# SHQ1 – Protein SHQ1 homolog, Homo sapiens

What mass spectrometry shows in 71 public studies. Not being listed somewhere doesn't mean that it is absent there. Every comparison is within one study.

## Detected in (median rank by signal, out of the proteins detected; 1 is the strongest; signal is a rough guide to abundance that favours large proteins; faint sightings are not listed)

• SH-SY5Y cells; #3300 of 7500 (3 studies, 1800 to 4800)
• THP-1 cells; #3200 of 6100 (1 study)
• HEK293T cells; #3600 of 7600 (5 studies, 2200 to 6000)
• glioblastoma cells; #3500 of 7200 (1 study)
• Jurkat cells; #3600 of 7500 (7 studies, 970 to 6300)
• induced pluripotent stem cells; #4100 of 8700 (2 studies, 1700 to 6500)
• HAP1 cells; #3900 of 6700 (2 studies, 3100 to 4700)
• K029A cells; #3800 of 6300 (1 study)
• A549-ACE2 cells; #3900 of 6300 (1 study)
• A549-ACE2 cells (Homo sapiens with Severe acute respiratory syndrome coronavirus 2); #4000 of 6300 (1 study)
• SaOS-2 cells; #4200 of 7000 (1 study)
• KG-1a cells; #3900 of 6000 (1 study)
• LM2 cells; #4500 of 7100 (1 study)
• K562 cells; #4500 of 7100 (3 studies, 1500 to 4600)
• T-ALL cells; #4600 of 7500 (1 study)
• SEM cells; #5000 of 8100 (1 study)
• HaCaT cells; #4600 of 6600 (1 study)
• SW480 cells; #5000 of 7400 (2 studies, 4800 to 5200)
• U2OS cells; #5100 of 7400 (1 study)
• OCI-Ly1 cells; #5300 of 7900 (1 study)
• SW620 cells; #5300 of 7900 (1 study)
• JJN-3 cells; #5700 of 8400 (1 study)
• NCI-H929 cells; #5700 of 8500 (1 study)
• MIA PaCa-2 cells; #5800 of 8600 (1 study)
• embryonic stem cells; #6000 of 9000 (1 study)
• embryoid bodies; #6300 of 9500 (1 study)
• SK-MEL-28 cells; #7100 of 11000 (1 study)

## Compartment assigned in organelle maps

• cytosol; NCI-H1975 cells, HEK293 cells
• cytosol, including cytoskeleton; MCF7 cells

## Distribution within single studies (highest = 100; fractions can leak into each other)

• BT-549 cells 100, HCC1954 cells 85, LCC2 cells 73, HCC1187 cells 67, down to HCC70 cells 45
• MDA-MB-453 cells 100, BT-549 cells 86, MDA-MB-231 cells 73, MDA-MB-468 cells 71, down to HCC1937 cells 47
• Jurkat cells 100, A3 cells 95, RPMI-8402 cells 69, ALL-SIL cells 67, down to COG-LL-394h cells 15
• Jurkat cells 100, HEK293T cells 82, SK-N-AS cells 49, CAL-33 cells 21
• HEK293T cells 100, HCT116 cells 51, RPE1 cells 44, U2OS cells 42
• astrocytes 100, GIN8 cells 90, GIN31 cells 69, GIN28 cells 44

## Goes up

• EBV infection (2 days) vs uninfected [primary B cells isolated from human peripheral blood and cultured]: 3.8-fold (n=3)
• EBV infection (4 days) vs uninfected [primary B cells isolated from human peripheral blood and cultured]: 2.4-fold (n=3)
• EBV infection (7 days) vs uninfected [primary B cells isolated from human peripheral blood and cultured]: 2-fold (n=3)
• EBV infection (14 days) vs uninfected [primary B cells isolated from human peripheral blood and cultured]: 1.9-fold (n=3)
• 5 µM FRB44 vs untreated [patient-derived GNS166 glioma stem cells cultured as adherent neural stem cell cultures]: quantified only in FRB44 (n=4)
• MG132 vs DMSO in complete medium [human HEK293T cells]: 2.6-fold (n=4)
• MG132 vs DMSO in cysteine-free medium [human HEK293T cells]: 1.8-fold (n=4)
• elesclomol with CuCl2 vs vehicle (DMSO) [human HT-1080 fibrosarcoma cells]: 1.4-fold (n=3)
• erdafitinib-resistant vs parental [human JMSU1 bladder cancer cells]: 2.1-fold (n=3)
• pitavastatin plus GGPP vs pitavastatin alone, in BRAF-inhibitor resistant cells [human K029A melanoma cells]: 1.8-fold (n=3)
• differentiation day 1 (24 h) vs proliferating myoblasts (day -1) [immortalized human KM155C25 skeletal muscle satellite cells]: 1.4-fold (n=3)
• 12 h after enzymatic dissociation vs undissociated monolayer [human induced pluripotent stem cell-derived retinal pigment epithelium monolayers]: 1.6-fold (n=3)
• temozolomide for 21 days vs untreated [human U251 glioblastoma cells under continuous temozolomide treatment]: 1.7-fold (n=5)

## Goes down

• riboflavin-deficient vs 1 µM riboflavin medium, 144 h [human A375 melanoma cells]: 1.7-fold (n=5)
• gefitinib (48 h) vs untreated, both with control siRNA [human A431 epidermoid carcinoma cells]: 1.7-fold (n=3)
• gefitinib (48 h) vs untreated, both with BCL6 siRNA [human A431 epidermoid carcinoma cells]: 1.7-fold (n=3)
• DZNep vs vehicle, mock-infected [human A549-ACE2 cells]: 2-fold (n=4)
• Torin vs DMSO [cultured human cells (FamC set)]: 1.5-fold (n=4)
• gefitinib-resistant HCC827/GR vs parental HCC827 [human HCC827 lung adenocarcinoma cells]: quantified only in HCC827 parental (n=3)
• 14 days on 2D polystyrene vs day 0 [CD34-positive hematopoietic stem cells from mobilized peripheral blood of healthy donors, expanded in vitro]: 3.9-fold (n=4)
• 14 days on 3D PDMS scaffolds vs day 0 [CD34-positive hematopoietic stem cells from mobilized peripheral blood of healthy donors, expanded in vitro]: 3.1-fold (n=4)
• acetaminophen plus interleukin-6 vs interleukin-6 alone [human HepG2 hepatoma cells]: 3.1-fold (n=3)
• acetaminophen vs DMSO vehicle [human HepG2 hepatoma cells]: 5.1-fold (n=3)
• replicative senescent vs proliferative [total lysate of human IMR90 lung fibroblasts]: 1.7-fold (n=4)
• serum starvation (0.01% FBS, 1 day) vs complete medium [proliferative early-passage human IMR90 lung fibroblasts]: 1.7-fold (n=3)
• day 4 vs day 0 of neuronal differentiation [H9 human embryonic stem cells differentiating into induced neurons by NGN2 induction]: 1.8-fold (n=2)
• day 6 vs day 0 of neuronal differentiation [H9 human embryonic stem cells differentiating into induced neurons by NGN2 induction]: 1.9-fold (n=2)
• day 8 vs day 0 of neuronal differentiation [H9 human embryonic stem cells differentiating into induced neurons by NGN2 induction]: 2-fold (n=2)
• day 10 vs day 0 of neuronal differentiation [H9 human embryonic stem cells differentiating into induced neurons by NGN2 induction]: 2.2-fold (n=2)
• day 12 vs day 0 of neuronal differentiation [H9 human embryonic stem cells differentiating into induced neurons by NGN2 induction]: 2.4-fold (n=2)
• pitavastatin (24 h) vs DMSO, in BRAF-inhibitor resistant cells [human K029A melanoma cells]: 1.9-fold (n=3)
• pitavastatin (24 h) vs DMSO, in LacZ-expressing cells [chronically BRAF-inhibitor adapted human K029A melanoma cells]: 1.5-fold (n=3)
• palbociclib (7 days) vs DMSO, in serum-containing medium [human MDA-MB-231 breast cancer cells]: 2-fold (n=2)
• palbociclib (7 days) vs DMSO, serum-free medium for the last 24 h [human MDA-MB-231 breast cancer cells]: 1.6-fold (n=3)
• IFN-γ (48 h) vs no IFN-γ, both with negative control siRNA [human NCI-H1944 lung adenocarcinoma cells]: 1.5-fold (n=3)
• IFN-γ (24 h) vs no IFN-γ, both with PTP4A1 siRNA [human NCI-H1944 lung adenocarcinoma cells]: 1.3-fold (n=3)
• IFN-γ (48 h) vs no IFN-γ, both with PTP4A1 siRNA [human NCI-H1944 lung adenocarcinoma cells]: 1.6-fold (n=3)
• RMC-7977 (168 h) vs DMSO [human PANC-1 pancreatic cancer cells]: 1.7-fold (n=3)
• 5 uM brequinar (24 h) vs DMSO [human PaTu-8988T pancreatic cancer cells]: 2-fold (n=3)
• CTCF degradation by IAA (24 h) vs untreated [human SEM B-cell acute lymphoblastic leukemia cells carrying an auxin-inducible degron on CTCF]: 1.5-fold (n=3)
• CTCF degradation by IAA (48 h) vs untreated [human SEM B-cell acute lymphoblastic leukemia cells carrying an auxin-inducible degron on CTCF]: 1.5-fold (n=3)
• differentiated vs undifferentiated, wild type [human SH-SY5Y neuroblastoma cells]: quantified only in Undiff WT (n=3)
• differentiation for 10 days vs undifferentiated, wild type [human SH-SY5Y neuroblastoma cells]: 1.8-fold (n=3)
• hypoxia vs normoxia, both at pH 6.4 [human SW1222 colorectal cancer cells]: 3-fold (n=3)
• acidic pH 6.4 vs pH 7.4, both in hypoxia [human SW1222 colorectal cancer cells]: 2-fold (n=3)
• heat-inactivated MVA (12 h) vs mock-infected (12 h) [PMA-differentiated human THP-1 macrophages]: 1.8-fold (n=2)
• 2% DMSO vs N2B27 medium without DMSO [human naive pluripotent stem cells differentiated in 2D culture toward trophectoderm]: 1.7-fold
• temozolomide for 6 days vs untreated [human U251 glioblastoma cells under continuous temozolomide treatment]: 3.6-fold (n=5)

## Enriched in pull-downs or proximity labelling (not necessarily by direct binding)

• GPER1-APEX2 proximity labelling vs APEX2-NES control [streptavidin pull-downs of biotinylated proteins from human HEK293T cells transiently expressing APEX2 fusion proteins]: 2.7-fold (n=3)
• GPER1-APEX2 with estradiol vs APEX2-NES control [streptavidin pull-downs of biotinylated proteins from human HEK293T cells transiently expressing APEX2 fusion proteins]: 3.4-fold (n=3)